HMGCS1 Hydroxymethylglutaryl-CoA synthase, cytoplasmic, Homo sapiens (entries 1 to 266 of 1065)

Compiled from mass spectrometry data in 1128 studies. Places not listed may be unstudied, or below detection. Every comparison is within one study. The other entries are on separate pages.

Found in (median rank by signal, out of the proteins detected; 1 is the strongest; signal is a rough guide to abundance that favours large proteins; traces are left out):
- SU-DIPGXIII cells [#31 of 2600 (1 study)]
- Huh-7 Lunet cells [#65 of 2700 (1 study)]
- cervical squamous cell carcinoma cells [#120 of 6300 (1 study)]
- low-grade serous ovarian cancer cells [#100 of 3400 (1 study)]
- HPAC cells [#120 of 4300 (2 studies, 68 to 180)]
- neural stem cells [#190 of 8400 (2 studies, 96 to 280)]
- JJN-3 cells [#190 of 8400 (1 study)]
- mature monocyte-derived dendritic cells (Homo sapiens with human herpesvirus 1) [#130 of 3800 (1 study)]
- HBEC3-KT cells [#150 of 4600 (1 study)]
- RC-K8 cells [#200 of 7800 (1 study)]
- telencephalic organoids [#180 of 5900 (1 study)]
- iPSC-derived neuronal cells [#220 of 7600 (1 study)]
- cultured breast cell line [#210 of 6900 (1 study)]
- OKF6/TERT1 cells [#160 of 4100 (1 study)]
- SCaBER cells [#200 of 5400 (1 study)]
- COR-L24 cells [#280 of 8500 (1 study)]
- MNT-1 cells [#230 of 5800 (2 studies)]
- double-positive cells [#260 of 5800 (1 study)]
- neural progenitor cells [#260 of 5700 (5 studies, 110 to 340)]
- monocyte-derived mature dendritic cells (Homo sapiens with Human alphaherpesvirus 1) [#210 of 3900 (1 study)]
- mature monocyte-derived dendritic cells [#220 of 3800 (1 study)]
- THP-1 macrophages (Homo sapiens with Vaccinia virus) [#300 of 7200 (1 study)]
- QBI-293 cells [#300 of 7000 (1 study)]
- LUHMES cells [#250 of 4700 (2 studies, 41 to 450)]
- HEK293A cells [#240 of 4400 (1 study)]
- bronchial epithelial cells (Homo sapiens with Severe acute respiratory syndrome coronavirus 2) [#270 of 5400 (1 study)]
- GAMG cells [#310 of 7000 (2 studies, 220 to 400)]
- cortical organoids [#260 of 4800 (5 studies, 150 to 750)]
- 92-1 cells [#200 of 2900 (1 study)]
- T2 cells [#260 of 4700 (1 study)]
- neurons [#290 of 5800 (1 study)]
- Huh7 cells [#320 of 6900 (13 studies, middle half 180 to 1100)]
- iPSC-derived neural cells [#360 of 8300 (1 study)]
- N/TERT keratinocytes [#270 of 4700 (1 study)]
- Expi293F cells [#230 of 3400 (1 study)]
- embryonic stem cells [#340 of 7100 (6 studies, 200 to 940)]
- pluripotent stem cell-derived neurons [#250 of 4100 (1 study)]
- A549-hACE2 cells (Homo sapiens with Severe acute respiratory syndrome coronavirus 2) [#330 of 6700 (1 study)]
- induced pluripotent stem cells [#340 of 7000 (20 studies, middle half 150 to 470)]
- iPSC-derived astrocytes (Homo sapiens with JC polyomavirus) [#360 of 7600 (1 study)]
- WaGa cells (Homo sapiens with Merkel cell polyomavirus) [#270 of 4200 (1 study)]
- urothelial cells (Homo sapiens with BK polyomavirus) [#370 of 7500 (1 study)]
- BT-474 cells [#330 of 5800 (4 studies, 190 to 1100)]
- cortical neurons [#200 of 2200 (1 study)]
- A549-hACE2 cells [#350 of 6700 (1 study)]
- iPSC-derived dopaminergic neurons [#410 of 8800 (1 study)]
- bronchial epithelial cells (Homo sapiens with Severe acute respiratory syndrome-related coronavirus) [#320 of 5400 (1 study)]
- GSC456 glioblastoma stem cells [#380 of 7000 (1 study)]
- LS174T cells [#310 of 4700 (2 studies, 200 to 420)]
- H9 embryonic stem cells [#310 of 4600 (1 study)]
- iPSC-derived midbrain dopaminergic neurons [#380 of 6800 (2 studies, 220 to 550)]
- trophoblast stem cells [#340 of 5200 (2 studies, 310 to 370)]
- LX-2 cells [#400 of 7300 (2 studies, 170 to 630)]
- differentiated neural progenitor cells [#370 of 5900 (1 study)]
- SeAx cells [#280 of 3500 (1 study)]
- iPSC-derived cardiomyocyte differentiation culture [#320 of 4400 (1 study)]
- C1R cells [#230 of 2200 (1 study)]
- LM3 cells [#360 of 5300 (1 study)]
- HEK293 Flp-In cells [#460 of 8400 (1 study)]
- CD4+ CAR-T cells [#360 of 5100 (1 study)]
- HPDE cells [#250 of 2500 (1 study)]
- trophectoderm-like cells [#480 of 8600 (1 study)]
- urothelial cells [#450 of 7500 (1 study)]
- iPSC-derived cortical neurons [#390 of 5500 (2 studies, 200 to 580)]
- Huh7 cells (Homo sapiens with SARS coronavirus) [#420 of 6500 (1 study)]
- OCI-Ly1 cells [#470 of 7900 (1 study)]
- monocyte-derived mature dendritic cells [#330 of 3900 (1 study)]
- mature monocyte-derived dendritic cells (Homo sapiens with human herpesvirus 2) [#330 of 3800 (1 study)]
- NIH:OVCAR-3 cells [#380 of 4900 (1 study)]
- SET-2 cells [#420 of 5900 (1 study)]
- Panc 10.05 cells [#410 of 5500 (1 study)]
- pluripotent stem cells [#410 of 5600 (1 study)]
- neural stem cell spheroids [#280 of 2600 (1 study)]
- monocyte-derived mature dendritic cells (Homo sapiens with Human alphaherpesvirus 2) [#350 of 3900 (1 study)]
- bronchial epithelial cells [#340 of 3700 (3 studies, 310 to 700)]
- ERα-CALUX cells [#390 of 4700 (1 study)]
- SNU-C5 cells (Homo sapiens with Escherichia coli) [#550 of 9100 (1 study)]
- pancreatic duct-like organoids [#410 of 5200 (2 studies, 300 to 520)]
- Calu-3 cells (Homo sapiens with Severe acute respiratory syndrome coronavirus 2) [#500 of 7400 (4 studies, 420 to 660)]
- SNU-C5 cells [#530 of 8000 (1 study)]
- Ramos cells [#410 of 4500 (5 studies, 290 to 560)]
- stem cell-derived cerebral organoids [#460 of 5600 (1 study)]
- A549-ACE2 cells (Homo sapiens with Severe acute respiratory syndrome-related coronavirus) [#470 of 5700 (1 study)]
- 293T cells (Homo sapiens with Severe acute respiratory syndrome coronavirus 2) [#550 of 7600 (1 study)]
- mammary epithelial and breast cancer cell lines [#420 of 4300 (1 study)]
- embryoid bodies [#540 of 7200 (1 study)]
- Flp-In 293 cells [#560 of 7700 (1 study)]
- hematopoietic stem cells [#380 of 3500 (1 study)]
- HAP1 cells [#540 of 7100 (11 studies, middle half 380 to 630)]
- KG-1 cells [#510 of 6000 (1 study)]
- CuFi-5 cells [#400 of 3700 (1 study)]
- luminal progenitor cells [#510 of 5800 (1 study)]
- Huh7 cells (Homo sapiens with MERS coronavirus) [#560 of 6900 (1 study)]
- lymphoma cell lines [#660 of 9100 (1 study)]
- SK-N-BE(2)-C cells [#470 of 4700 (1 study)]
- Patu-T cells [#360 of 2800 (1 study)]
- midbrain organoids [#470 of 4400 (2 studies, 79 to 850)]
- BEAS-2B cells [#360 of 2500 (3 studies, 110 to 1600)]
- Caco-2 cells (Homo sapiens with Severe acute respiratory syndrome coronavirus 2) [#510 of 5100 (4 studies, 390 to 600)]
- cerebral organoids [#530 of 5400 (9 studies, middle half 280 to 610)]
- AC16 cells [#580 of 6500 (2 studies, 490 to 660)]
- K029A cells [#590 of 6600 (1 study)]
- induced neurons [#560 of 5900 (5 studies, 300 to 990)]
- U2OS cells [#530 of 5200 (18 studies, middle half 380 to 900)]
- iPSC-derived neurons [#610 of 6800 (6 studies, 170 to 1200)]
- MOLM-13 cells [#570 of 5800 (3 studies, 430 to 1000)]
- EGI-1 cells [#570 of 5800 (1 study)]
- Merkel cell carcinoma xenograft tumor (Homo sapiens with Mus musculus) [#770 of 11000 (1 study)]
- hESC-derived organoids [#630 of 7200 (1 study)]
- iPS cells [#440 of 3400 (5 studies, 390 to 820)]
- BeWo b30 cells [#480 of 4000 (1 study)]
- SCC13 cells [#510 of 4400 (1 study)]
- hepatocyte spheroids [#440 of 3200 (3 studies, 290 to 1200)]
- colon cancer cells [#610 of 6100 (1 study)]
- Ewing sarcoma cells [#670 of 7300 (1 study)]
- A549 cells (Homo sapiens with Simian adenovirus Y25 with Severe acute respiratory syndrome coronavirus 2) [#630 of 6400 (1 study)]
- MOLT-4 cells [#590 of 5600 (2 studies, 560 to 630)]
- A431 cells [#710 of 7900 (3 studies, 460 to 2200)]
- Jurkat cells [#610 of 5900 (18 studies, middle half 400 to 920)]
- Calu-3 cells [#690 of 7400 (2 studies, 440 to 930)]
- SK-MEL-147 cells [#720 of 8000 (1 study)]
- imBMEP-A cells [#480 of 3500 (1 study)]
- MEL202 R625G-DEG cells [#720 of 7900 (1 study)]
- LP-1 cells [#730 of 8100 (1 study)]
- Caco-2 cells [#570 of 4500 (7 studies, 390 to 960)]
- brain organoids (Homo sapiens with Oropouche virus) [#610 of 5200 (1 study)]
- neuroepithelial stem cells [#490 of 3200 (1 study)]
- MDA-MB-468 cells [#710 of 6700 (3 studies, 440 to 1900)]
- UM-UC-3 cells [#570 of 4100 (2 studies, 500 to 630)]
- LS1034 cells [#780 of 7900 (1 study)]
- MO3.13 cells [#400 of 2000 (3 studies, 380 to 490)]
- BxPC-3 cells [#510 of 3300 (3 studies, 510 to 1400)]
- T-REx-293 cells [#750 of 7100 (2 studies, 670 to 820)]
- HPNE cells [#630 of 4900 (1 study)]
- SKOV3-IP1 cells [#710 of 6300 (1 study)]
- granulosa cells [#570 of 4000 (4 studies, 390 to 840)]
- keratinocytes [#570 of 4000 (5 studies, 510 to 1100)]
- HFFF-TERT fibroblasts (Homo sapiens with human cytomegalovirus) [#680 of 5800 (1 study)]
- HUVEC-CS cells [#700 of 5900 (1 study)]
- CD8+ CAR-T cells [#720 of 6400 (1 study)]
- HK-2 cells (Homo sapiens with Severe acute respiratory syndrome coronavirus 2) [#600 of 4300 (1 study)]
- intestinal organoid monolayers (Homo sapiens with microbial community) [#730 of 6300 (1 study)]
- SK-N-BE(2) cells (Homo sapiens with Human alphaherpesvirus 3) [#680 of 5600 (1 study)]
- KG-1a cells [#710 of 6000 (1 study)]
- MCF7 and T47D cells [#790 of 7400 (1 study)]
- Mast97 cells [#870 of 8700 (1 study)]
- NBL-S cells [#580 of 3900 (1 study)]
- A673 cells [#720 of 5900 (2 studies, 520 to 920)]
- naive pluripotent stem cells [#620 of 4300 (1 study)]
- H1944 cells [#490 of 2700 (1 study)]
- liver spheroids [#590 of 3700 (2 studies, 300 to 890)]
- AC16 cells (Homo sapiens with Severe acute respiratory syndrome coronavirus 2) [#650 of 4400 (1 study)]
- PNT1A cells [#720 of 5300 (1 study)]
- HGEK-16 gingival keratinocytes (Homo sapiens with Aggregatibacter aphrophilus with Aggregatibacter actinomycetemcomitans) [#570 of 3300 (1 study)]
- primary hepatocytes [#700 of 4900 (3 studies, 37 to 1000)]
- NCI-H660 cells [#980 of 9500 (1 study)]
- HT-1080 cells [#720 of 5000 (5 studies, 600 to 1300)]
- epidermis of skin equivalent [#620 of 3700 (1 study)]
- DU145 cells [#810 of 6200 (2 studies, 660 to 950)]
- KM12L4a cells [#790 of 5600 (1 study)]
- Ishikawa cells [#790 of 5400 (2 studies, 710 to 860)]
- bladder cancer cell lines [#750 of 4900 (1 study)]
- hepatic progenitor cells [#630 of 3400 (1 study)]
- JeKo-1 cells [#810 of 5500 (1 study)]
- pancreatic β-like cell spheroids [#530 of 2400 (1 study)]
- HepG2 cells [#850 of 6000 (20 studies, middle half 620 to 1400)]
- T24 cells [#730 of 4400 (4 studies, 430 to 1800)]
- HFFF-TERT fibroblasts [#920 of 6900 (2 studies, 850 to 1000)]
- HEK293 cells [#840 of 5700 (50 studies, middle half 460 to 1400)]
- HepAD38 cells [#740 of 4400 (1 study)]
- A549-ACE2 cells (Homo sapiens with Severe acute respiratory syndrome coronavirus 2) [#850 of 5700 (3 studies, 560 to 920)]
- KM12C cells [#920 of 6800 (1 study)]
- RS4;11 cells [#870 of 5800 (1 study)]
- skin organoid epidermis [#960 of 7100 (1 study)]
- IMR-90 cells [#990 of 7500 (1 study)]
- IGROV1 cells [#830 of 5200 (1 study)]
- MAST109 cells [#1100 of 8700 (1 study)]
- NCI-H1568 cells [#980 of 7200 (1 study)]
- RD cells (Homo sapiens with Enterovirus A71) [#590 of 2600 (1 study)]
- PeTa cells [#710 of 3700 (1 study)]
- A549 cells [#930 of 6300 (28 studies, middle half 690 to 1400)]
- Huh7 cells (Homo sapiens with Severe acute respiratory syndrome coronavirus 2) [#910 of 5900 (2 studies, 250 to 1600)]
- A549-ACE2 cells [#900 of 5700 (3 studies, 420 to 920)]
- HaCaT cells (Homo sapiens with Human alphaherpesvirus 1) [#900 of 5800 (1 study)]
- DLD-1 cells [#810 of 4600 (7 studies, 430 to 2100)]
- choroid plexus organoids [#960 of 6300 (1 study)]
- A549 cells (Homo sapiens with Influenza B virus) [#880 of 5300 (1 study)]
- lentoid bodies [#1100 of 8700 (1 study)]
- HEK293T cells (Homo sapiens with Severe acute respiratory syndrome coronavirus 2) [#880 of 5200 (1 study)]
- liver sinusoidal endothelial cells [#1000 of 6800 (1 study)]
- MV4-11 cells [#970 of 6300 (6 studies, 800 to 2700)]
- 293T cells [#910 of 5400 (2 studies, 590 to 1200)]
- BE(2)-C cells [#920 of 5400 (2 studies, 360 to 1500)]
- HGEK-16 gingival keratinocytes (Homo sapiens with Aggregatibacter actinomycetemcomitans) [#730 of 3300 (1 study)]
- Caki-1 cells [#600 of 2200 (1 study)]
- SNU-475 cells [#410 of 1000 (1 study)]
- MelJuSo cells [#1100 of 6700 (1 study)]
- iPSC-derived neural stem cells [#500 of 1500 (1 study)]
- iPSC-derived retinal pigment epithelium [#1100 of 7600 (1 study)]
- OVCAR-3 cells [#1100 of 7300 (3 studies, 940 to 2400)]
- HGEK-16 gingival keratinocytes [#720 of 3100 (1 study)]
- HT-29 cells [#1100 of 7500 (5 studies, 630 to 1700)]
- fibroblasts (Homo sapiens with human cytomegalovirus) [#1100 of 6600 (1 study)]
- A549 cells (Homo sapiens with Severe acute respiratory syndrome coronavirus 2) [#840 of 4100 (4 studies, 340 to 2200)]
- SEM cells [#1200 of 8100 (1 study)]
- OMM2.5 cells [#760 of 3400 (1 study)]
- liver [#900 of 4700 (20 studies, middle half 700 to 1300)]
- HEL92.1.7 cells [#1000 of 5800 (1 study)]
- 1321N1 cells [#1400 of 11000 (1 study)]
- C-28/I2 cells [#820 of 3800 (1 study)]
- NALM-6 cells [#1200 of 8100 (1 study)]
- glioma stem cells [#1100 of 7000 (3 studies, 200 to 1200)]
- gastric cancer cell lines [#1200 of 7500 (1 study)]
- K562 cells [#1100 of 6000 (22 studies, middle half 680 to 1300)]
- glioblastoma stem cells [#800 of 3400 (1 study)]
- intestinal epithelial cell monolayers [#1000 of 5500 (1 study)]
- JHOC-5 cells [#1100 of 6900 (2 studies, 910 to 1400)]
- urinary bladder [#930 of 4600 (1 study)]
- OECM-1 cells [#1100 of 6700 (1 study)]
- melanoma [#1200 of 7300 (3 studies, 660 to 1400)]
- colorectal cancer organoids [#1100 of 6200 (3 studies, 890 to 1500)]
- SK-N-BE(2) cells [#1100 of 6600 (2 studies, 1000 to 1200)]
- NLF cells [#830 of 3600 (1 study)]
- MFM223 and MDA-MB-231 cells [#1200 of 6900 (1 study)]
- ventricular zone [#720 of 2600 (1 study)]
- neuroblastoma cells [#680 of 2300 (2 studies, 340 to 1000)]
- trophectoderm stem cells [#780 of 3000 (1 study)]
- HEK293T cells [#1000 of 5300 (45 studies, middle half 850 to 1500)]
- gingival epithelial cells [#480 of 1100 (1 study)]
- Flp-In T-REx 293 cells [#1300 of 8300 (1 study)]
- Mono-Mac-6 cells [#1100 of 6000 (1 study)]
- osteoblasts [#1200 of 7100 (1 study)]
- olfactory neuroepithelial cells [#790 of 2900 (1 study)]
- frontal lobe [#800 of 3000 (1 study)]
- iPSC-derived neural stem cells (Homo sapiens with Dengue virus) [#570 of 1500 (1 study)]
- HL-60 cells [#990 of 4600 (6 studies, 270 to 1700)]
- pancreatic stellate cells [#960 of 4200 (1 study)]
- NT2 cells [#1200 of 6100 (2 studies, 1000 to 1300)]
- A549 cells (Homo sapiens with Human adenovirus C serotype 5) [#1100 of 5600 (1 study)]
- HGEK-16 gingival keratinocytes (Homo sapiens with Aggregatibacter aphrophilus) [#860 of 3300 (1 study)]
- hCMEC/D3 cells [#1100 of 5500 (2 studies, 1000 to 1200)]
- THP-1 cells (Homo sapiens with Semliki Forest virus) [#1100 of 4900 (1 study)]
- MM6 cells [#1200 of 5900 (1 study)]
- skin [#850 of 3200 (8 studies, middle half 330 to 1400)]
- iPSC-derived neural stem cells (Homo sapiens with Zika virus) [#590 of 1500 (1 study)]
- BT-549 cells [#1200 of 5900 (4 studies, 540 to 2000)]
- OE33 cells [#1000 of 4600 (2 studies, 920 to 1100)]
- limbal epithelial stem cells [#980 of 4100 (1 study)]
- adipocytes [#850 of 3000 (1 study)]
- A549 cells (Homo sapiens with Influenza A virus) [#1300 of 7100 (4 studies, 700 to 2200)]
- SUM159PT cells [#1200 of 5600 (5 studies, 370 to 2700)]
- hippocampal graft (Homo sapiens with Mus musculus) [#1400 of 7600 (1 study)]
- HaCaT cells [#980 of 3900 (7 studies, 570 to 2800)]
- blastocyst [#1200 of 5800 (1 study)]
- cholangiocytes [#1400 of 7500 (1 study)]
- AGS cells [#1100 of 5300 (3 studies, 1000 to 1500)]
- SD-1 cells [#1200 of 5700 (1 study)]
- osteosarcoma cells [#1300 of 7100 (1 study)]
- Kasumi-1 cells [#1100 of 4500 (3 studies, 800 to 1500)]
- brainstem organoids [#880 of 3000 (1 study)]
- ovarian clear cell carcinoma cells [#1200 of 6100 (1 study)]
- KMS-34 cells [#1100 of 4700 (1 study)]
- Hep3B2.1-7 cells [#1300 of 6600 (1 study)]
- A-498 cells [#1400 of 7400 (1 study)]
- CaOV3 cells [#1200 of 5000 (1 study)]
- organotypic epidermis [#1400 of 6700 (1 study)]